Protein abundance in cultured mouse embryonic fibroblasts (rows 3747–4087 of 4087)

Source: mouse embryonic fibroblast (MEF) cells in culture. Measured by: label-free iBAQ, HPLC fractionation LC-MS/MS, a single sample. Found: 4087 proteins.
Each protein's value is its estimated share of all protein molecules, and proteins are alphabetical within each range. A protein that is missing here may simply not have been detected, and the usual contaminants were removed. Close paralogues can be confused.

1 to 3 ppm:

| gene | protein name |
| --- | --- |
| Acaca | Acetyl-CoA carboxylase 1 |
| Actn2 | Alpha-actinin-2 |
| Adam28 | Disintegrin and metalloproteinase domain-containing protein 28 |
| Afg1l | AFG1-like ATPase |
| Ajuba | LIM domain-containing protein ajuba |
| Aldh1b1 | Aldehyde dehydrogenase X, mitochondrial |
| Ankrd28 | Serine/threonine-protein phosphatase 6 regulatory ankyrin repeat subunit A |
| Arhgef12 | Rho guanine nucleotide exchange factor 12 |
| Arvcf | Splicing regulator ARVCF |
| Asap1 | Arf-GAP with SH3 domain, ANK repeat and PH domain-containing protein 1 |
| Atp11c | Phospholipid-transporting ATPase 11C |
| Atp2c1 | Calcium-transporting ATPase type 2C member 1 |
| Atrn | Attractin |
| Aurka | Aurora kinase A |
| Baz2a | Bromodomain adjacent to zinc finger domain protein 2A |
| Bcam | Basal cell adhesion molecule |
| Bsdc1 | BSD domain-containing protein 1 |
| Bud13 | BUD13 homolog |
| C2cd2 | C2 domain-containing protein 2 |
| Cand2 | Cullin-associated NEDD8-dissociated protein 2 |
| Capn5 | Calpain-5 |
| Cars2 | Probable cysteine--tRNA ligase, mitochondrial |
| Ccdc80 | Coiled-coil domain-containing protein 80 |
| Cdc42bpa | Serine/threonine-protein kinase MRCK alpha |
| Cdkn2aip | CDKN2A-interacting protein |
| Cep135 | Centrosomal protein of 135 kDa |
| Cgnl1 | Cingulin-like protein 1 |
| Champ1 | Chromosome alignment-maintaining phosphoprotein 1 |
| Chd1 | Chromodomain-helicase-DNA-binding protein 1 |
| Cit | Citron Rho-interacting kinase |
| Cobl | Protein cordon-bleu |
| Coil | Coilin |
| Col2a1 | Collagen alpha-1(II) chain |
| Coq8a | Atypical kinase COQ8A, mitochondrial |
| Cpap | Centrosomal P4.1-associated protein |
| Ctsf | Cathepsin F |
| Cubn | Cubilin |
| Cwc22 | Pre-mRNA-splicing factor CWC22 homolog |
| Ddi2 | Protein DDI1 homolog 2 |
| Ddx28 | Probable ATP-dependent RNA helicase DDX28 |
| Dhx8 | ATP-dependent RNA helicase DHX8 |
| Dkk3 | Dickkopf-related protein 3 |
| Dlgap5 | Disks large-associated protein 5 |
| Dnah8 | Dynein axonemal heavy chain 8 |
| Dnmt3a | DNA (cytosine-5)-methyltransferase 3A |
| Dock1 | Dedicator of cytokinesis protein 1 |
| Dsp | Desmoplakin |
| Dst | Dystonin |
| Dtnb | Dystrobrevin beta |
| Enpp3 | Ectonucleotide pyrophosphatase/phosphodiesterase family member 3 |
| Epb41 | Protein 4.1 |
| Exoc7 | Exocyst complex component 7 |
| Exog | Nuclease EXOG, mitochondrial |
| Ezh2 | Histone-lysine N-methyltransferase EZH2 |
| Fam185a | Protein FAM185A |
| Farp2 | FERM, ARHGEF and pleckstrin domain-containing protein 2 |
| Fem1b | Protein fem-1 homolog B |
| Fsaf1 | 40S small subunit processome assembly factor 1 |
| Gabpa | GA-binding protein alpha chain |
| Galnt7 | N-acetylgalactosaminyltransferase 7 |
| Gfpt2 | Glutamine--fructose-6-phosphate aminotransferase [isomerizing] 2 |
| Golga4 | Golgin subfamily A member 4 |
| Gpam | Glycerol-3-phosphate acyltransferase 1, mitochondrial |
| Gtf2b | Transcription initiation factor IIB |
| Gtpbp3 | 5-taurinomethyluridine-[tRNA] synthase subunit GTPB3, mitochondrial |
| Guk1 | Guanylate kinase |
| Hagh | Hydroxyacylglutathione hydrolase, mitochondrial |
| Hdac6 | Protein deacetylase HDAC6 |
| Heatr5a | HEAT repeat-containing protein 5A |
| Heatr5b | HEAT repeat-containing protein 5B |
| Hells | Lymphocyte-specific helicase |
| Helz2 | 3'-5' exoribonuclease HELZ2 |
| Huwe1 | E3 ubiquitin-protein ligase HUWE1 |
| Incenp | Inner centromere protein |
| Iqce | IQ domain-containing protein E |
| Itgb3 | Integrin beta-3 |
| Itsn2 | Intersectin-2 |
| Kif13a | Kinesin-like protein KIF13A |
| Kif26b | Kinesin-like protein KIF26B |
| Kifc1 | Kinesin-like protein KIFC1 |
| Kit | Mast/stem cell growth factor receptor Kit |
| Lama5 | Laminin subunit alpha-5 |
| Lancl2 | LanC-like protein 2 |
| Lars2 | Probable leucine--tRNA ligase, mitochondrial |
| Lig3 | DNA ligase 3 |
| Lire1 | LINE-1 retrotransposable element ORF1 protein |
| Ltbp1 | Latent-transforming growth factor beta-binding protein 1 |
| Ltbp3 | Latent-transforming growth factor beta-binding protein 3 |
| Mars2 | Methionine--tRNA ligase, mitochondrial |
| Mettl17 | Ribosome assembly protein METTL17, mitochondrial |
| Mri1 | Methylthioribose-1-phosphate isomerase |
| Mrpl35 | Large ribosomal subunit protein bL35m |
| Mrs2 | Magnesium transporter MRS2 homolog, mitochondrial |
| Mrtfa | Myocardin-related transcription factor A |
| Msh2 | DNA mismatch repair protein Msh2 |
| Mterf2 | Transcription termination factor 2, mitochondrial |
| Mtg1 | Mitochondrial ribosome-associated GTPase 1 |
| Mtmr2 | Phosphatidylinositol-3,5-bisphosphate 3-phosphatase MTMR2 |
| Mylk | Myosin light chain kinase, smooth muscle |
| Myo19 | Unconventional myosin-XIX |
| Nampt | Nicotinamide phosphoribosyltransferase |
| Nars2 | Asparaginyl-tRNA synthetase |
| Nasp | Nuclear autoantigenic sperm protein |
| Nme7 | Nucleoside diphosphate kinase homolog 7 |
| Noc3l | Nucleolar complex protein 3 homolog |
| Nrdc | Nardilysin |
| Nt5c2 | Cytosolic purine 5'-nucleotidase |
| Orc1 | Origin recognition complex subunit 1 |
| Pak4 | Serine/threonine-protein kinase PAK 4 |
| Pappa | Pappalysin-1 |
| Peg10 | Retrotransposon-derived protein PEG10 |
| Pgm1 | Phosphoglucomutase-1 |
| Pi4ka | Phosphatidylinositol 4-kinase alpha |
| Pik3r4 | Phosphoinositide 3-kinase regulatory subunit 4 |
| Plk1 | Serine/threonine-protein kinase PLK1 |
| Pold2 | DNA polymerase delta subunit 2 |
| Pom121 | Nuclear envelope pore membrane protein POM 121 |
| Pomt1 | Protein O-mannosyl-transferase 1 |
| Ppfia3 | Liprin-alpha-3 |
| Ppie | Peptidyl-prolyl cis-trans isomerase E |
| Ppp6r3 | Serine/threonine-protein phosphatase 6 regulatory subunit 3 |
| Pptc7 | Protein phosphatase PTC7 homolog |
| Prorp | Mitochondrial ribonuclease P catalytic subunit |
| Prrc2b | Protein PRRC2B |
| Ptcd2 | Pentatricopeptide repeat-containing protein 2, mitochondrial |
| Ptk2 | Focal adhesion kinase 1 |
| Ptprf | Receptor-type tyrosine-protein phosphatase F |
| Ptprk | Receptor-type tyrosine-protein phosphatase kappa |
| Pus7 | Pseudouridylate synthase 7 homolog |
| Pxk | PX domain-containing protein kinase-like protein |
| Qrich1 | Transcriptional regulator QRICH1 |
| Rab11fip1 | Rab11 family-interacting protein 1 |
| Rab3a | Ras-related protein Rab-3A |
| Rbbp6 | E3 ubiquitin-protein ligase RBBP6 |
| Reps1 | RalBP1-associated Eps domain-containing protein 1 |
| Ripk1 | Receptor-interacting serine/threonine-protein kinase 1 |
| Rnf145 | RING finger protein 145 |
| Rnf17 | RING finger protein 17 |
| Rprd1a | Regulation of nuclear pre-mRNA domain-containing protein 1A |
| Sbf1 | Myotubularin-related protein 5 |
| Sfxn2 | Sideroflexin-2 |
| Sh3bp4 | SH3 domain-binding protein 4 |
| Sh3d19 | SH3 domain-containing protein 19 |
| Shcbp1 | SHC SH2 domain-binding protein 1 |
| Sike1 | Suppressor of IKBKE 1 |
| Slain2 | SLAIN motif-containing protein 2 |
| Slc25a25 | Mitochondrial adenyl nucleotide antiporter SLC25A25 |
| Slc25a40 | Mitochondrial glutathione transporter SLC25A40 |
| Slc25a51 | Mitochondrial nicotinamide adenine dinucleotide transporter SLC25A51 |
| Slc26a2 | Sulfate transporter |
| Slc38a4 | Sodium-coupled neutral amino acid transporter 4 |
| Slc4a2 | Anion exchange protein 2 |
| Smarcd1 | SWI/SNF-related matrix-associated actin-dependent regulator of chromatin subfamily D member 1 |
| Stk25 | Serine/threonine-protein kinase 25 |
| Syne3 | Nesprin-3 |
| Tbc1d17 | TBC1 domain family member 17 |
| Tbcb | Tubulin-folding cofactor B |
| Tbcd | Tubulin-specific chaperone D |
| Thoc7 | THO complex subunit 7 homolog |
| Tiprl | TIP41-like protein |
| Tmem131 | Transmembrane protein 131 |
| Tpx2 | Targeting protein for Xklp2 |
| Trim24 | Transcription intermediary factor 1-alpha |
| Trim33 | E3 ubiquitin-protein ligase TRIM33 |
| Trip13 | Pachytene checkpoint protein 2 homolog |
| Trub2 | Pseudouridylate synthase TRUB2, mitochondrial |
| Tspan14 | Tetraspanin-14 |
| Ttc5 | Tetratricopeptide repeat protein 5 |
| Tubb3 | Tubulin beta-3 chain |
| Tubgcp2 | Gamma-tubulin complex component 2 |
| Tubgcp3 | Gamma-tubulin complex component 3 |
| Uba2 | SUMO-activating enzyme subunit 2 |
| Ube2o | (E3-independent) E2 ubiquitin-conjugating enzyme UBE2O |
| Ubr4 | E3 ubiquitin-protein ligase UBR4 |
| Usp4 | Ubiquitin carboxyl-terminal hydrolase 4 |
| Usp48 | Ubiquitin carboxyl-terminal hydrolase 48 |
| Utp6 | U3 small nucleolar RNA-associated protein 6 homolog |
| Vac14 | Protein VAC14 homolog |
| Virma | Protein virilizer homolog |
| Vps39 | Vam6/Vps39-like protein |
| Vps50 | Syndetin |
| Wars2 | Tryptophan--tRNA ligase, mitochondrial |
| Xpo4 | Exportin-4 |
| Xrcc5 | X-ray repair cross-complementing protein 5 |
| Zc3hc1 | Zinc finger C3HC-type protein 1 |

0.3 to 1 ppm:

| gene | protein name |
| --- | --- |
| Abcb6 | ATP-binding cassette sub-family B member 6 |
| Abcc5 | ATP-binding cassette sub-family C member 5 |
| Abr | Active breakpoint cluster region-related protein |
| Adam19 | Disintegrin and metalloproteinase domain-containing protein 19 |
| Afdn | Afadin |
| Agrn | Agrin |
| Anapc4 | Anaphase-promoting complex subunit 4 |
| Anapc5 | Anaphase-promoting complex subunit 5 |
| Ank3 | Ankyrin-3 |
| Araf | Serine/threonine-protein kinase A-Raf |
| Atad2 | ATPase family AAA domain-containing protein 2 |
| Atp13a3 | Polyamine-transporting ATPase 13A3 |
| Aurkb | Aurora kinase B |
| Baz1a | Bromodomain adjacent to zinc finger domain protein 1A |
| Bcr | Breakpoint cluster region protein |
| Bod1l | Biorientation of chromosomes in cell division protein 1-like 1 |
| C2cd5 | C2 domain-containing protein 5 |
| Camsap1 | Calmodulin-regulated spectrin-associated protein 1 |
| Cdk5rap1 | Mitochondrial tRNA methylthiotransferase CDK5RAP1 |
| Cdk5rap2 | CDK5 regulatory subunit-associated protein 2 |
| Cdkal1 | Threonylcarbamoyladenosine tRNA methylthiotransferase |
| Clk3 | Dual specificity protein kinase CLK3 |
| Cnnm3 | Metal transporter CNNM3 |
| Ctc1 | CST complex subunit CTC1 |
| Daam1 | Disheveled-associated activator of morphogenesis 1 |
| Dbr1 | Lariat debranching enzyme |
| Ddx52 | Probable ATP-dependent RNA helicase DDX52 |
| Dhx32 | Putative pre-mRNA-splicing factor ATP-dependent RNA helicase DHX32 |
| Dhx57 | Putative ATP-dependent RNA helicase DHX57 |
| Diaph1 | Protein diaphanous homolog 1 |
| Dip2a | Disco-interacting protein 2 homolog A |
| Dip2b | Disco-interacting protein 2 homolog B |
| Dmd | Dystrophin |
| Dnaaf5 | Dynein axonemal assembly factor 5 |
| Dock11 | Dedicator of cytokinesis protein 11 |
| Dock5 | Dedicator of cytokinesis protein 5 |
| Dusp12 | Dual specificity protein phosphatase 12 |
| Ehbp1 | EH domain-binding protein 1 |
| Ehhadh | Peroxisomal bifunctional enzyme |
| Ehmt1 | Histone-lysine N-methyltransferase EHMT1 |
| Epha4 | Ephrin type-A receptor 4 |
| Faf1 | FAS-associated factor 1 |
| Fanci | Fanconi anemia group I protein homolog |
| Fastkd5 | FAST kinase domain-containing protein 5, mitochondrial |
| Fat4 | Protocadherin Fat 4 |
| Gatm | Glycine amidinotransferase, mitochondrial |
| Gga3 | ADP-ribosylation factor-binding protein GGA3 |
| Gle1 | mRNA export factor GLE1 |
| Gpc3 | Glypican-3 |
| Gtf3c1 | General transcription factor 3C polypeptide 1 |
| Helz | Probable helicase with zinc finger domain |
| Herc4 | Probable E3 ubiquitin-protein ligase HERC4 |
| Hip1r | Huntingtin-interacting protein 1-related protein |
| Hmgcr | 3-hydroxy-3-methylglutaryl-coenzyme A reductase |
| Hmmr | Hyaluronan mediated motility receptor |
| Ifi35 | Interferon-induced 35 kDa protein homolog |
| Inppl1 | Phosphatidylinositol 3,4,5-trisphosphate 5-phosphatase 2 |
| Ints1 | Integrator complex subunit 1 |
| Itga3 | Integrin alpha-3 |
| Jade1 | Protein Jade-1 |
| Kdm3b | Lysine-specific demethylase 3B |
| Kif20a | Kinesin-like protein KIF20A |
| Kif4 | Chromosome-associated kinesin KIF4 |
| Klhl9 | Kelch-like protein 9 |
| Knop1 | Lysine-rich nucleolar protein 1 |
| Kntc1 | Kinetochore-associated protein 1 |
| Kti12 | Protein KTI12 homolog |
| Lipt1 | Lipoyl amidotransferase LIPT1, mitochondrial |
| Lrch2 | Leucine-rich repeat and calponin homology domain-containing protein 2 |
| Lyn | Tyrosine-protein kinase Lyn |
| Mapk8 | Mitogen-activated protein kinase 8 |
| Mcmbp | Mini-chromosome maintenance complex-binding protein |
| Mdc1 | Mediator of DNA damage checkpoint protein 1 |
| Mink1 | Misshapen-like kinase 1 |
| Mycbp2 | E3 ubiquitin-protein ligase MYCBP2 |
| Nacc1 | Nucleus accumbens-associated protein 1 |
| Nbr1 | Next to BRCA1 gene 1 protein |
| Odf2 | Outer dense fiber protein 2 |
| Pals1 | Protein PALS1 |
| Parg | Poly(ADP-ribose) glycohydrolase |
| Parp14 | Protein mono-ADP-ribosyltransferase PARP14 |
| Pcm1 | Pericentriolar material 1 protein |
| Pcnt | Pericentrin |
| Phactr4 | Phosphatase and actin regulator 4 |
| Pnpla8 | Calcium-independent phospholipase A2-gamma |
| Polr1a | DNA-directed RNA polymerase I subunit RPA1 |
| Ppp6c | Serine/threonine-protein phosphatase 6 catalytic subunit |
| Ptpn6 | Tyrosine-protein phosphatase non-receptor type 6 |
| Ptprg | Receptor-type tyrosine-protein phosphatase gamma |
| Pus1 | Pseudouridylate synthase 1 homolog |
| Rb1cc1 | RB1-inducible coiled-coil protein 1 |
| Rictor | Rapamycin-insensitive companion of mTOR |
| Rock1 | Rho-associated protein kinase 1 |
| Rpap3 | RNA polymerase II-associated protein 3 |
| Sap130 | Histone deacetylase complex subunit SAP130 |
| Sash1 | SAM and SH3 domain-containing protein 1 |
| Scaf8 | SR-related and CTD-associated factor 8 |
| Sema4b | Semaphorin-4B |
| Sipa1l1 | Signal-induced proliferation-associated 1-like protein 1 |
| Slc15a1 | Solute carrier family 15 member 1 |
| Slc15a4 | Solute carrier family 15 member 4 |
| Smarcad1 | SWI/SNF-related matrix-associated actin-dependent regulator of chromatin subfamily A containing DEAD/H box 1 |
| Smc6 | Structural maintenance of chromosomes protein 6 |
| Smg7 | Nonsense-mediated mRNA decay factor SMG7 |
| Smyd3 | Histone-lysine N-methyltransferase SMYD3 |
| Snx30 | Sorting nexin-30 |
| Srpk2 | SRSF protein kinase 2 |
| Stxbp2 | Syntaxin-binding protein 2 |
| Syne1 | Nesprin-1 |
| Taok2 | Serine/threonine-protein kinase TAO2 |
| Tasor | Protein TASOR |
| Traf5 | TNF receptor-associated factor 5 |
| Trappc11 | Trafficking protein particle complex subunit 11 |
| Trio | Triple functional domain protein |
| Trip4 | Activating signal cointegrator 1 |
| Ttc7b | Tetratricopeptide repeat protein 7B |
| Uaca | Uveal autoantigen with coiled-coil domains and ankyrin repeats |
| Uba1y | Ubiquitin-like modifier-activating enzyme 1 Y |
| Ubr5 | E3 ubiquitin-protein ligase UBR5 |
| Utp20 | Small subunit processome component 20 homolog |
| Vars2 | Valine--tRNA ligase, mitochondrial |
| Wdhd1 | WD repeat and HMG-box DNA-binding protein 1 |
| Wdr33 | pre-mRNA 3' end processing protein WDR33 |
| Wrnip1 | ATPase WRNIP1 |
| Xpot | Exportin-T |
| Xpr1 | Solute carrier family 53 member 1 |
| Xrcc6 | X-ray repair cross-complementing protein 6 |
| Zwilch | Protein zwilch homolog |

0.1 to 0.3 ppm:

| gene | protein name |
| --- | --- |
| Alkbh1 | Nucleic acid dioxygenase ALKBH1 |
| Cachd1 | VWFA and cache domain-containing protein 1 |
| Cep131 | Centrosomal protein of 131 kDa |
| Dgkz | Diacylglycerol kinase zeta |
| Dnajc16 | DnaJ homolog subfamily C member 16 |
| Mcm3ap | Germinal-center associated nuclear protein |
| Myo7a | Unconventional myosin-VIIa |
| Nipbl | Nipped-B-like protein |
| Nol8 | Nucleolar protein 8 |
| Pecam1 | Platelet endothelial cell adhesion molecule |
| Ppip5k2 | Inositol hexakisphosphate and diphosphoinositol-pentakisphosphate kinase 2 |
| Prim1 | DNA primase small subunit |
| Syk | Tyrosine-protein kinase SYK |
| Tex14 | Inactive serine/threonine-protein kinase TEX14 |
| Tp53bp2 | Apoptosis-stimulating of p53 protein 2 |
| Ttf2 | Transcription termination factor 2 |
| Ttn | Titin |
| Tut4 | Terminal uridylyltransferase 4 |
| Usp24 | Ubiquitin carboxyl-terminal hydrolase 24 |
| Vps13a | Intermembrane lipid transfer protein VPS13A |
| Ythdc2 | 3'-5' RNA helicase YTHDC2 |

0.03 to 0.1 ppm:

| gene | description |
| --- | --- |
| Hirip3 | HIRA-interacting protein 3 |
| Skt | Sickle tail protein |
| Tanc1 | Protein TANC1 |
| Vps51 | Vacuolar protein sorting-associated protein 51 homolog |

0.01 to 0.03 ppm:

| gene | name |
| --- | --- |
| Espl1 | Separin |
| Mga | MAX gene-associated protein |
| Strbp | Spermatid perinuclear RNA-binding protein |